== NMT2 (Glycylpeptide N-tetradecanoyltransferase), Gallus gallus [E1BTJ1] ==

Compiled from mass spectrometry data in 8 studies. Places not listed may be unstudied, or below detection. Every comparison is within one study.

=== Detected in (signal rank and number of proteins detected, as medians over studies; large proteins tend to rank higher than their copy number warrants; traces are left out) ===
  liver	#1600 of 5300 (1 study)
  DT40 cells	#1600 of 5100 (2 studies, 1600 to 1700)
  brain	#2400 of 6300 (1 study)
  bursa of Fabricius (Gallus gallus with Reticuloendotheliosis virus)	#2500 of 5600 (1 study)
  chondrogenic micromass culture	#3500 of 5900 (1 study)
  midbrain	#3500 of 5800 (1 study)

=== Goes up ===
  day 15 vs day 1 of chondrogenic culture — chondrogenic micromass cultures from chicken embryonic limb bud chondroprogenitor cells — 3.3-fold (n=3)
  day 6 vs day 1 of chondrogenic culture — chondrogenic micromass cultures from chicken embryonic limb bud chondroprogenitor cells — 2.5-fold (n=3)

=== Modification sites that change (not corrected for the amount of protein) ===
  S38 phosphorylation (E1BTJ1): diapause (cold storage at 16 °C for about a week) vs fresh — chicken embryos (blastoderm) — 1.8-fold lower (n=3)
  S38 phosphorylation (E1BTJ1): 4 h incubation at 37.8 °C vs diapause — chicken embryos (blastoderm) — 2-fold higher (n=3)
  S68+S70 phosphorylation (E1BTJ1): 4 h incubation at 37.8 °C vs diapause — chicken embryos (blastoderm) — 1.3-fold higher (n=3)
  T64+S68+S70 phosphorylation (E1BTJ1): 4 h incubation at 37.8 °C vs diapause — chicken embryos (blastoderm) — 1.3-fold higher (n=3)